# CG3446 (Complex I-B16.6) in Drosophila melanogaster

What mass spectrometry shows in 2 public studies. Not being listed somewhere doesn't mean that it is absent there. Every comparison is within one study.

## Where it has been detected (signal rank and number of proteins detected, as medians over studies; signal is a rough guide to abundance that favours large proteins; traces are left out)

- whole body; no. 480 of 3100 (1 study)
- female reproductive tract; no. 550 of 1700 (1 study)
- male accessory gland; no. 900 of 1500 (1 study)